# Proteins that differ between human carotid complicated lesions and atheromatous plaques

This comparison involves two classes of atherosclerotic plaque, both removed by carotid endarterectomy and classified by a pathologist under American Heart Association criteria. Complicated lesions are advanced plaques with surface disruption, hemorrhage or thrombus. Atheromatous plaques have a lipid core without these complications. Proteins were measured by label-free data-independent mass spectrometry.

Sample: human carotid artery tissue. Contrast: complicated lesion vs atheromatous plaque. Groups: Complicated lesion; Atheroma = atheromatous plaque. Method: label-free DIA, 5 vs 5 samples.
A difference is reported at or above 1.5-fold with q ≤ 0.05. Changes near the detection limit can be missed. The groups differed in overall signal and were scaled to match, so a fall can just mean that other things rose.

Of 345 proteins compared, 53 were higher and 64 lower in “Complicated lesion” than in “Atheroma”.

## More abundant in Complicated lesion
- Protein S100-A9 (S100A9)	17000×, 5/5 agree
- Myeloblastin (PRTN3)	280×, 5/5 agree
- Vitamin K-dependent protein S (PROS1)	130×, 5/5 agree
- Peroxiredoxin-2 (PRDX2)	21×, 5/5 agree
- Hemoglobin subunit delta (HBD)	11×, 5/5 agree
- Hemoglobin subunit beta (HBB)	9.6×, 5/5 agree

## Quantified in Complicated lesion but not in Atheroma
- Protein S100-A8 (S100A8)	5/5 replicates
- Ferritin light chain (FTL)	5/5 replicates
- Myeloperoxidase (MPO)	5/5 replicates
- Platelet glycoprotein Ib beta chain (GP1BB)	5/5 replicates
- Tropomyosin alpha-3 chain (TPM3)	5/5 replicates
- Neutrophil elastase (ELANE)	5/5 replicates
- Band 3 anion transport protein (SLC4A1)	5/5 replicates
- Adipocyte plasma membrane-associated protein (APMAP)	5/5 replicates
- Catalase (CAT)	5/5 replicates
- Lactotransferrin (LTF)	5/5 replicates
- Platelet basic protein (PPBP)	5/5 replicates
- Protein S100-A12 (S100A12)	5/5 replicates
- Integrin alpha-IIb (ITGA2B)	5/5 replicates
- Stomatin (STOM)	5/5 replicates
- Ubiquitin-conjugating enzyme E2 variant 1 (UBE2V1)	5/5 replicates
- Platelet factor 4 (PF4)	5/5 replicates
- Bisphosphoglycerate mutase (BPGM)	5/5 replicates
- Cathelicidin antimicrobial peptide (CAMP)	5/5 replicates
- Platelet endothelial cell adhesion molecule (PECAM1)	5/5 replicates
- Solute carrier family 2, facilitated glucose transporter member 1 (SLC2A1)	5/5 replicates
- Azurocidin (AZU1)	5/5 replicates
- phosphopyruvate hydratase (A8K3B0)	4/5 replicates
- 6-phosphogluconate dehydrogenase, decarboxylating (PGD)	5/5 replicates
- Solute carrier family 2, facilitated glucose transporter member 3 (SLC2A3/SLC2A14)	4/5 replicates
- 14-3-3 protein epsilon (YWHAE)	5/5 replicates
- Ferritin heavy chain (FTH1)	5/5 replicates
- Proteasome subunit alpha type-6 (PSMA6)	5/5 replicates
- Integrin beta-3 (ITGB3)	5/5 replicates
- Integrin beta-2 (ITGB2)	5/5 replicates
- Proteasome subunit alpha type-4 (PSMA4)	5/5 replicates
- Brain acid soluble protein 1 (BASP1)	5/5 replicates
- D-dopachrome decarboxylase-like protein (DDTL/DDT)	5/5 replicates
- Integrin alpha-M (ITGAM)	5/5 replicates
- Alpha-2-HS-glycoprotein (AHSG)	5/5 replicates
- Rho GDP-dissociation inhibitor 2 (ARHGDIB)	5/5 replicates
- Platelet glycoprotein IX (GP9)	4/5 replicates
- Matrix metalloproteinase-9 (MMP9)	5/5 replicates
- Coronin-1A (CORO1A)	4/5 replicates
- Transitional endoplasmic reticulum ATPase (VCP)	5/5 replicates
- Delta-aminolevulinic acid dehydratase (ALAD)	4/5 replicates
- Retinol-binding protein 4 (RBP4)	5/5 replicates
- Purine nucleoside phosphorylase (PNP)	5/5 replicates
- Peptidoglycan recognition protein 1 (PGLYRP1)	4/5 replicates
- 60 kDa heat shock protein, mitochondrial (HSPD1)	5/5 replicates
- Adenylate kinase 2, mitochondrial (AK2)	4/5 replicates
- Methanethiol oxidase (SELENBP1)	5/5 replicates
- Glutamine synthetase (GLUL)	5/5 replicates

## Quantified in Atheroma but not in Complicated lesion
- Fibromodulin (FMOD)	5/5 replicates
- Amine oxidase [copper-containing] 3 (AOC3)	5/5 replicates
- Prolargin (PRELP)	5/5 replicates
- Heat shock protein beta-1 (HSPB1)	5/5 replicates
- Pigment epithelium-derived factor (SERPINF1)	5/5 replicates
- cDNA FLJ57038, highly similar to Filamin-A (B4E2F9)	4/5 replicates
- Calponin-1 (CNN1)	5/5 replicates
- Complement factor D (CFD)	5/5 replicates
- Histidine-rich glycoprotein (HRG)	5/5 replicates
- Mimecan (OGN)	5/5 replicates
- Collagen alpha-2(VI) chain (COL6A2)	4/5 replicates
- Cadherin-13 (CDH13)	5/5 replicates
- All-trans-retinol dehydrogenase [NAD(+)] ADH1B (ADH1B)	5/5 replicates
- Complement component C8 alpha chain (C8A)	5/5 replicates
- Insulin-like growth factor-binding protein complex acid labile subunit (IGFALS)	4/5 replicates
- Chloride intracellular channel protein 1 (CLIC1)	4/5 replicates
- Complement C1q subcomponent subunit A (C1QA)	4/5 replicates
- Polymeric immunoglobulin receptor (PIGR)	4/5 replicates
- Adipocyte enhancer-binding protein 1 (AEBP1)	5/5 replicates
- Complement component C8 gamma chain (C8G)	5/5 replicates
- Coagulation factor IX (F9)	5/5 replicates
- Peptidyl-prolyl cis-trans isomerase B (PPIB)	4/5 replicates
- CD81 antigen (CD81)	5/5 replicates
- Collagen alpha-1(XII) chain (COL12A1)	4/5 replicates
- Collagen alpha-2(IV) chain (COL4A2)	5/5 replicates
- Complement component C8 beta chain (C8B)	4/5 replicates
- Alpha-amylase 1B (AMY1B/AMY1C/AMY1A)	5/5 replicates
- Alcohol dehydrogenase class-3 (ADH5)	4/5 replicates
- Chloride intracellular channel protein 4 (CLIC4)	4/5 replicates
- Collagen alpha-1(XVIII) chain (COL18A1)	5/5 replicates
- Serine protease HTRA1 (HTRA1)	5/5 replicates
- N-acetylmuramoyl-L-alanine amidase (PGLYRP2)	5/5 replicates
- A0A024R825	5/5 replicates
- Aggrecan core protein (ACAN)	5/5 replicates
- Fibulin-5 (FBLN5)	4/5 replicates
- Integrin beta-1 (ITGB1)	5/5 replicates
- Aldehyde dehydrogenase 1A1 (ALDH1A1)	5/5 replicates
- Glia-derived nexin (SERPINE2)	4/5 replicates
- S-formylglutathione hydrolase (ESD)	4/5 replicates
- Cytosol aminopeptidase (LAP3)	4/5 replicates
- ATP synthase F(1) complex subunit alpha, mitochondrial (ATP5F1A)	5/5 replicates
- Collagen alpha-1(XIV) chain (COL14A1)	5/5 replicates
- Insulin-like growth factor-binding protein 7 (IGFBP7)	5/5 replicates
- Collagen alpha-1(VI) chain (COL6A1)	5/5 replicates
- NADH-cytochrome b5 reductase 3 (CYB5R3)	4/5 replicates
- Complement component C7 (C7)	5/5 replicates
- EGF-like repeat and discoidin I-like domain-containing protein 3 (EDIL3)	4/5 replicates
- Collagen alpha-1(IV) chain (COL4A1)	5/5 replicates
- Sulfhydryl oxidase 1 (QSOX1)	4/5 replicates
- Latent-transforming growth factor beta-binding protein 2 (LTBP2)	5/5 replicates
- Complement C1q subcomponent subunit B (C1QB)	5/5 replicates
- Scavenger receptor cysteine-rich type 1 protein M130 (CD163)	4/5 replicates
- Ras suppressor protein 1 (RSU1)	4/5 replicates
- Microfibril-associated glycoprotein 4 (MFAP4)	4/5 replicates
- Phosphoglucomutase-like protein 5 (PGM5)	4/5 replicates
- 14-3-3 protein theta (YWHAQ)	5/5 replicates
- Dihydropyrimidinase-related protein 3 (DPYSL3)	5/5 replicates
- Pyruvate kinase (PKM2)	4/5 replicates
- Destrin (DSTN)	5/5 replicates
- cDNA FLJ78096, highly similar to Homo sapiens actin, alpha, cardiac muscle (ACTC), mRNA (A8K3K1)	5/5 replicates
- Aquaporin-1 (AQP1)	5/5 replicates
- Dermatopontin (DPT)	4/5 replicates
- CD59 glycoprotein (CD59)	5/5 replicates
- Four and a half LIM domains protein 1 (FHL1)	4/5 replicates

Complicated lesions gain neutrophil proteins (S100A8, S100A9, myeloperoxidase, neutrophil elastase, myeloblastin, lactotransferrin, MMP9) and platelet proteins (GP1BB, platelet basic protein). They also gain red-cell proteins such as hemoglobin beta and delta, band 3, peroxiredoxin-2 and catalase, and ferritin light chain, pointing to intraplaque hemorrhage. Matrix and smooth-muscle proteins were not detected in complicated lesions, including fibromodulin, prolargin, mimecan, collagen VI and calponin-1. Part of this drop may reflect dilution of fibrous tissue by blood and inflammatory material rather than loss within the cells themselves.